Rattus norvegicus Tor3a, Torsin-3A [Q5M936]

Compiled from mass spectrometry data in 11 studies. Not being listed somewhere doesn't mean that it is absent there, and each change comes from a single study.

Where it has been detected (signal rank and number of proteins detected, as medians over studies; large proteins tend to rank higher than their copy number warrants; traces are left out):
  RCS cells; #1200 of 3400 (1 study)
  bone marrow mesenchymal stromal cells; #2400 of 7300 (1 study)
  atrial cardiomyocytes; #2400 of 4400 (1 study)
  cardiomyocytes; #3400 of 5500 (1 study)
  heart; #4100 of 6700 (1 study)
  cultured neuronal cells; #4100 of 6300 (1 study)
  neurointermediate lobe of pituitary; #4900 of 7400 (2 studies, 4500 to 5200)
  INS-1E cells; #5900 of 10000 (1 study)

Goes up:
  1 day of differentiation vs undifferentiated myoblasts [membrane-enriched fraction of rat L6 myoblast cell line differentiated into myotubes]: 1.4x (n=3)

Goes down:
  angiotumoroid (tumor cells plus microvascular fragments) vs tumor cell spheroid [angiotumoroids of primary rat breast tumor cells co-cultured with adipose-derived microvascular fragments in low-attachment culture vs spheroids of primary rat breast tumor cells grown in low-attachment culture]: 3x (n=4)
  angiotumoroid (tumor cells plus microvascular fragments) vs microvascular fragment spheroid [angiotumoroids of primary rat breast tumor cells co-cultured with adipose-derived microvascular fragments in low-attachment culture vs spheroids of rat adipose-derived microvascular fragments grown in low-attachment culture]: 2.2x (n=4)

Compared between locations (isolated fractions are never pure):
  membrane fraction vs total lysate [Rattus norvegicus INS-1E cells]: 1.8x higher (n=3)